**OXTR – Oxytocin receptor in Homo sapiens**

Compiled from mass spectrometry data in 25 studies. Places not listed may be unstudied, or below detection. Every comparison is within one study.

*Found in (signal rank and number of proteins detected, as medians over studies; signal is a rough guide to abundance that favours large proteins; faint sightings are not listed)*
• foreskin fibroblasts — rank 3400 of 7200 (1 study)
• HFF-1 cells — rank 3000 of 5400 (1 study)
• IMR-90 cells — rank 4100 of 7500 (1 study)
• HFFF-TERT fibroblasts (Homo sapiens with human cytomegalovirus) — rank 4100 of 7300 (1 study)
• dermal fibroblasts — rank 3700 of 5900 (1 study)
• BJ-5ta cells — rank 4100 of 6400 (1 study)
• ARPE-19 cells — rank 4900 of 8300 (1 study)
• HFFF2 cells — rank 4600 of 6700 (1 study)

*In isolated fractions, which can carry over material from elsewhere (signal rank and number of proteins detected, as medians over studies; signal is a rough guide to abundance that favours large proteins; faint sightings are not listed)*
• OVCAR-8 cells, cell surface — rank 320 of 1300 (1 study)
• ARPE-19 cells, extracellular vesicles — rank 380 of 1700 (1 study)
• ARPE-19 cells, early endosomes — rank 470 of 2600 (1 study)
• pancreatic stellate cells, cell surface — rank 500 of 1800 (1 study)

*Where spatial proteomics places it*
• plasma membrane — SGBS preadipocytes

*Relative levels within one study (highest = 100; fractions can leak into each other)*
• foreskin fibroblasts 100, embryoid bodies 12, embryonic stem cells 10

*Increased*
• MG132 (from 2 h after infection) vs no MG132, in vaccinia virus infection at 12 h [human HFFF-TERT fibroblasts]: 2.1-fold (n=3)
• 10 mM FAC vs untreated [human Huh7 hepatoma cells]: 2-fold (n=4)
• 1 mM FAC with copper vs untreated [human Huh7 hepatoma cells]: 1.6-fold (n=4)
• 10 mM FAC with copper vs untreated [human Huh7 hepatoma cells]: 2.6-fold (n=4)
• replicative senescent vs proliferative [total lysate of human IMR90 lung fibroblasts]: 2-fold (n=4)
• DMAG-17 (3 days) vs untreated [proliferative early-passage human IMR90 lung fibroblasts]: 2.9-fold (n=3)
• replicative senescence vs proliferative cells [human IMR90 lung fibroblasts]: 2.3-fold (n=4)
• replicative senescence vs proliferative [human IMR90 lung fibroblasts]: 1.6-fold (n=4)
• replicative senescence vs proliferative, both treated with 8 uM Bortezomib for 4 h [human IMR90 lung fibroblasts]: 2-fold (n=4)
• 8 uM Bortezomib (4 h) vs untreated, senescent cells [human IMR90 lung fibroblasts]: 1.7-fold (n=4)
• induced hepatocytes vs iPSCs, both control [induced hepatocytes differentiated from human iPSCs in culture vs human induced pluripotent stem cells]: quantified only in iHep control (n=5)
• day 17 of differentiation vs day 0 [human induced pluripotent stem cells differentiated into keratinocytes in culture]: quantified only in Day 17 (n=5)
• DOT1L inhibitor plus EZH2 inhibitor vs DMSO [human OCI-Ly18 diffuse large B cell lymphoma cells]: 2.5-fold (n=4)

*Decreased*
• 6 Gy irradiation (48 h) vs untreated, in PBRM1 knockout cells [human 1BR3-hTERT immortalized fibroblasts]: 2.5-fold (n=2)
• LPS (24 h) vs untreated [differentiated polarized monolayers of human ARPE-19 cells]: 1.6-fold (n=3)
• HCMV infection (72 h) vs mock, in wild-type cells [human HFF-1 foreskin fibroblasts]: 1.8-fold (n=4)
• HCMV infection (48 h) vs mock, in ZAP knockout cells [human HFF-1 foreskin fibroblasts]: quantified only in KO mock 48h (n=4)
• narciclasine (24 h) vs DMSO [human HMC3 microglial cells]: 1.6-fold (n=3)
• serum starvation (0.01% FBS, 1 day) vs complete medium [proliferative early-passage human IMR90 lung fibroblasts]: 5-fold (n=3)
• hydrogen peroxide (2 h, lysed 24 h later) vs untreated [proliferative early-passage human IMR90 lung fibroblasts]: 3.4-fold (n=3)
• passage 0 vs day 17 of differentiation [human induced pluripotent stem cells differentiated into keratinocytes in culture]: 2.2-fold (n=5)
• erdafitinib-resistant vs parental [human JMSU1 bladder cancer cells]: 3.1-fold (n=3)
• TBXT-inhibiting DARPin D4 vs control DARPin E3_5, both with non-targeting sgRNA [human UM-Chor1 chordoma cells expressing Cas9]: 3.8-fold (n=3)
• TBXT-inhibiting DARPin D4 vs control DARPin E3_5, both with IGFBP3 knockout [human UM-Chor1 chordoma cells expressing Cas9]: 11-fold (n=3)

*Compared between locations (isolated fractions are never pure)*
• fibroblasts vs iPSCs [Homo sapiens]: 11-fold higher (n=3)
• foreskin fibroblasts vs H9 embryonic stem cells [Homo sapiens]: 9.6-fold higher (n=3)

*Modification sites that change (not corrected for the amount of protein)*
• S363 phosphorylation (P30559): monkeypox virus infection (24 h) vs mock [human foreskin fibroblast HFF-1 cells]: 3.2-fold lower (n=5)
• S366 phosphorylation (P30559): CT45 siRNA vs control siRNA, untreated [human 59M ovarian cancer cells]: 1.9-fold higher (n=4)
• S366 phosphorylation (P30559): monkeypox virus infection (24 h) vs mock [human foreskin fibroblast HFF-1 cells]: 4.2-fold lower (n=5)
• S366 phosphorylation (P30559): erdafitinib-resistant vs parental [human JMSU1 bladder cancer cells]: 4.9-fold lower (n=3)
• S366 phosphorylation (P30559): DYRK1B-SFB overexpression (doxycycline, 36 h) vs DYRK1B control line [human RPE1 epithelial cells]: 1.4-fold higher (n=2)
• S368 phosphorylation (P30559): monkeypox virus infection (24 h) vs mock [human foreskin fibroblast HFF-1 cells]: 5.5-fold higher (n=5)
• S369 phosphorylation (P30559): monkeypox virus infection (24 h) vs mock [human foreskin fibroblast HFF-1 cells]: 5.4-fold lower (n=5)
• S370 phosphorylation (P30559): CT45 siRNA vs control siRNA, untreated [human 59M ovarian cancer cells]: 1.7-fold higher (n=4)
• S370 phosphorylation (P30559): DYRK1A(WT)-SFB overexpression vs parental [human RPE-1 retinal pigment epithelial cells]: 2.5-fold higher (n=4)
• S370 phosphorylation (P30559): kinase-dead DYRK1A(K188R)-SFB vs wild-type DYRK1A-SFB overexpression [human RPE-1 retinal pigment epithelial cells]: 2.9-fold lower (n=4)
• S379 and/or S382 phosphorylation (P30559): DYRK1B-SFB overexpression (doxycycline, 36 h) vs DYRK1B control line [human RPE1 epithelial cells]: 1.5-fold higher (n=2)
• S379 and/or S382 phosphorylation (P30559): DYRK1A(WT)-SFB overexpression vs parental [human RPE-1 retinal pigment epithelial cells]: 2.4-fold higher (n=4)
• S379 and/or S382 phosphorylation (P30559): kinase-dead DYRK1A(K188R)-SFB vs wild-type DYRK1A-SFB overexpression [human RPE-1 retinal pigment epithelial cells]: 3.3-fold lower (n=4)